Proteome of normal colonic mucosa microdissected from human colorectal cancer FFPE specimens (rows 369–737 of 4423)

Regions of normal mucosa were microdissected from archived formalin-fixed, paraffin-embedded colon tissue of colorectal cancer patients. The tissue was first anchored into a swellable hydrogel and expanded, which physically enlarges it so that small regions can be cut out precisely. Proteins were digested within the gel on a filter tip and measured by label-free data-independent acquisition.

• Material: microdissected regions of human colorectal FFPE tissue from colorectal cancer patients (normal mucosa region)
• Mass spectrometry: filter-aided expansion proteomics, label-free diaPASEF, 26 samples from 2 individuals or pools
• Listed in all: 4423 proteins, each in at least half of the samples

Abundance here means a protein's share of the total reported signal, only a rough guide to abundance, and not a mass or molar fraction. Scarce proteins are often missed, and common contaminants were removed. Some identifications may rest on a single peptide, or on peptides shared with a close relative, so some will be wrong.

HADH: 0.049%; CTNND1: 0.049%; PFKM: 0.049%; SLC12A2: 0.049%; PTBP1: 0.049%; TMED10: 0.049%; ARHGDIA: 0.049%; SERPINB1: 0.049%; ALDH6A1: 0.049%; CLC: 0.048%; DAD1: 0.048%; PIGR: 0.048%; S100A4: 0.048%; ATP2A3: 0.048%; TSPAN8: 0.048%, seen in 22 of 26; PA2G4: 0.048%; VASP: 0.047%; RPL7: 0.047%; PDXDC1: 0.047%; RPL13A: 0.047%; CAP1: 0.047%; AP2M1: 0.046%; SRSF2: 0.046%.
COPG1: 0.046%; IGHG3: 0.046%; HSDL2: 0.046%; TAP2: 0.046%; CTBP1: 0.046%; EIF4A3: 0.046%; GRHPR: 0.046%; NNT: 0.046%; ECI1: 0.046%; IDH3B: 0.046%; ANXA11: 0.046%; OTUB1: 0.046%; TRIM28: 0.045%; NAPRT: 0.045%; POF1B: 0.045%; IGKV2-29: 0.045%; APRT: 0.045%; MTDH: 0.045%; HMGCS2: 0.045%; ATP5F1D: 0.045%; AHCYL2: 0.045%; CALM1: 0.045%; COPB1: 0.044%.
CCT4: 0.044%; RPS23: 0.044%; FGA: 0.044%; SSBP1: 0.044%; ATP5PD: 0.044%; IDH3A: 0.044%; RPL23: 0.044%; SEC31A: 0.044%; HNRNPL: 0.044%; SHMT2: 0.044%; HP1BP3: 0.044%; LMAN2: 0.044%; DPYSL2: 0.044%; MT-ND4: 0.044%; MAP4: 0.044%; FN1: 0.043%; TLN1: 0.043%; FBXO38: 0.043%, seen in 20 of 26; JCHAIN: 0.043%; STT3A: 0.043%; SPCS3: 0.043%; NDUFS1: 0.043%; SQOR: 0.043%.
KPNB1: 0.043%; YWHAQ: 0.043%; RTCB: 0.042%; GOT1: 0.042%; TPM1: 0.042%; RAB14: 0.042%; CALR: 0.042%; PDCD4: 0.042%; EIF3A: 0.042%; CCT5: 0.042%; ITGB1: 0.042%; DDB1: 0.042%; CRYZ: 0.041%; HSD17B10: 0.041%; CAPZA2: 0.041%; ALOX5AP: 0.041%; ADH5: 0.041%; CCT3: 0.041%; PKP2: 0.041%; FLOT1: 0.041%; GSTM3: 0.041%; RAC2: 0.041%; GNAO1: 0.041%.
NDUFB11: 0.041%; HP: 0.041%; NOP56: 0.041%; ATP5PO: 0.041%; SEC61A1: 0.041%; FLT1: 0.04%; TAGLN: 0.04%; MAPK1: 0.04%; PCK2: 0.04%; PARP1: 0.04%; GART: 0.04%; COX6B1: 0.04%, seen in 25 of 26; SNRPG: 0.04%; TOMM70: 0.04%; DLST: 0.04%; PRMT5: 0.04%; AGR3: 0.04%, seen in 25 of 26; GSS: 0.04%; CTNNB1: 0.039%; HMGCL: 0.039%; SUCLG2: 0.039%; MT-CO3: 0.039%; RUVBL2: 0.039%.
CCT2: 0.039%; RAD23B: 0.039%; RPLP0: 0.039%; EHD2: 0.039%; SORD: 0.039%; TM9SF2: 0.039%; MAOA: 0.039%; APOBR: 0.039%; PRDX6: 0.039%; SERPINB6: 0.039%; RPL28: 0.039%; MTHFD1: 0.039%; GLS: 0.039%; PDIA6: 0.039%; CALD1: 0.039%; SUMO1: 0.038%; PSMB9: 0.038%; ARHGAP1: 0.038%; PGD: 0.038%; HPX: 0.038%; PPP2R1A: 0.038%; RPS27: 0.038%; MPST: 0.038%.
DNM2: 0.038%; FGG: 0.038%; NARS1: 0.038%; FH: 0.038%; ARF4: 0.038%; GOLM1: 0.037%; TFAM: 0.037%; CHCHD3: 0.037%; COTL1: 0.037%; TMED7: 0.037%; TARS1: 0.037%; KARS1: 0.037%; PRR12: 0.037%; ATP8A2: 0.037%; PSMB6: 0.037%; EIF4G1: 0.037%; TAPBP: 0.037%; CD70: 0.037%, seen in 23 of 26; CCT6A: 0.037%; SFPQ: 0.037%; LCP1: 0.037%; FTH1: 0.037%; LMNB1: 0.037%.
MATR3: 0.037%; ECH1: 0.037%; QARS1: 0.037%; TPM3: 0.037%; LGALS9: 0.036%; PGM2: 0.036%; APEX1: 0.036%; ADD3: 0.036%; ACADSB: 0.036%; CMBL: 0.036%; PSMA5: 0.036%; PLPBP: 0.036%; PSMD11: 0.036%; DPT: 0.035%; ATP5IF1: 0.035%; COL5A1: 0.035%, seen in 25 of 26; HNRNPA0: 0.035%; PSMC1: 0.035%; TCP1: 0.035%; SACM1L: 0.035%; IGHG4: 0.035%; STOML2: 0.035%; LUM: 0.035%.
ALDH9A1: 0.035%; ARPC5: 0.035%; PCBP2: 0.035%; SEPTIN11: 0.035%; RPL7A: 0.035%; DPYSL3: 0.035%; EIF3E: 0.034%; GNAS: 0.034%; RANBP1: 0.034%; DDX21: 0.034%; GPA33: 0.034%; FUBP1: 0.034%; SYNGR2: 0.034%; UFL1: 0.034%; DDX1: 0.034%; HNRNPR: 0.034%; AKR7A2: 0.034%; RBMX: 0.034%; UQCRQ: 0.034%; DPP3: 0.034%; PSMC2: 0.034%; TMED5: 0.034%; AP2S1: 0.034%.
NUCB1: 0.034%; AARS1: 0.033%; TGM2: 0.033%; RPL5: 0.033%; ERP44: 0.033%; PHB1: 0.033%; PYY: 0.033%, seen in 25 of 26; DARS1: 0.033%; CLTB: 0.033%; PDCD6IP: 0.033%; BCAP31: 0.033%; CYFIP1: 0.033%; QDPR: 0.033%; ACP1: 0.033%; NIPSNAP1: 0.033%; AKR1B1: 0.033%; PSMA7: 0.033%; ATP5F1C: 0.033%; IGKV3D-20: 0.033%; EML4: 0.033%; ACSS2: 0.033%; HLA-A: 0.033%; DCN: 0.032%.
NCLN: 0.032%; RPS19: 0.032%; APOH: 0.032%; STIP1: 0.032%; DNM1: 0.032%; WARS1: 0.032%; APEH: 0.032%; THRAP3: 0.032%; UGP2: 0.032%; FLOT2: 0.032%; IGHA2: 0.032%; ACADS: 0.032%; COL15A1: 0.032%; HMGB2: 0.032%; PRPF19: 0.032%; PSMC5: 0.032%; IGHV6-1: 0.032%; RALB: 0.031%; EIF3C: 0.031%; SF3B2: 0.031%; TSTD1: 0.031%; ILF3: 0.031%; LPP: 0.031%.
PCMT1: 0.031%; FAM120A: 0.031%; HDLBP: 0.031%; YWHAH: 0.031%; NCBP2AS2: 0.031%, seen in 15 of 26; GATD3B: 0.031%; SF3B1: 0.031%; SEC11A: 0.031%; ARPC2: 0.031%; AP2A1: 0.031%; ATIC: 0.031%; YES1: 0.031%; ISOC2: 0.031%; OPA1: 0.031%; CD151: 0.031%; PRKAR1A: 0.031%; IARS1: 0.031%; ANXA3: 0.031%; DDX17: 0.031%; IGHM: 0.031%; FARSB: 0.031%; PTPN6: 0.03%; APOE: 0.03%.
ACTR2: 0.03%; CHDH: 0.03%; COPS8: 0.03%, seen in 23 of 26; SOD3: 0.03%; CSE1L: 0.03%; SEPTIN9: 0.03%; QPRT: 0.03%; MUC5B: 0.03%, seen in 25 of 26; WBP2: 0.03%, seen in 25 of 26; ANP32B: 0.03%, seen in 25 of 26; NDUFV1: 0.03%; CANX: 0.03%; GLOD4: 0.03%; GFPT1: 0.03%; DCXR: 0.03%; DECR1: 0.03%; RAB7A: 0.03%; PSMB8: 0.03%; DSG2: 0.03%; SNRPD2: 0.03%; Immunoglobulin kappa light chain (P0DOX7): 0.03%; EHD1: 0.03%; RAB21: 0.03%.
RPL9: 0.03%; POTEF: 0.03%, seen in 25 of 26; SUCLG1: 0.029%; ITIH2: 0.029%; FSCN1: 0.029%, seen in 20 of 26; ACLY: 0.029%; AHCYL1: 0.029%; AIFM1: 0.029%; SLC25A13: 0.029%; CFAP251: 0.029%, seen in 24 of 26; PSMA6: 0.029%; USP7: 0.029%; QSOX1: 0.029%; SRSF3: 0.029%; CHMP4B: 0.029%; NASP: 0.029%; ARPC4: 0.029%; HNRNPD: 0.029%; UQCRC2: 0.029%; RPL26: 0.029%; ITGA6: 0.029%; CKAP4: 0.029%; LYN: 0.029%.
CRIP1: 0.029%; NAXE: 0.029%; KIF5B: 0.029%; HNRNPA1: 0.029%; FGB: 0.029%; VPS36: 0.029%; CCT7: 0.029%; EDF1: 0.028%, seen in 23 of 26; SORBS1: 0.028%; PFDN2: 0.028%; ANXA7: 0.028%; PFKL: 0.028%; ATP2A2: 0.028%; EIF3L: 0.028%; ALDH7A1: 0.028%; SLC25A20: 0.028%; SAMHD1: 0.028%; TMX1: 0.028%; RPL21: 0.028%; KRT7: 0.028%, seen in 24 of 26; PSMC4: 0.028%; CDC42: 0.028%; GARS1: 0.028%.
LANCL1: 0.028%; MCU: 0.028%; ITGA2: 0.028%; ERMP1: 0.028%; DNAH17: 0.028%, seen in 23 of 26; RAB32: 0.028%; CKMT1A: 0.028%; ACO1: 0.027%; GMPPA: 0.027%; RPL36A: 0.027%; IGHV3-15: 0.027%; OLA1: 0.027%; ATP6V1A: 0.027%; NUMA1: 0.027%; CAPN2: 0.027%; SLIRP: 0.027%; VAT1: 0.027%; KLLN: 0.027%, seen in 13 of 26; AP1B1: 0.027%; SULT1A1: 0.027%; AFG3L2: 0.027%; IARS2: 0.027%; CAT: 0.027%.
G6PD: 0.027%.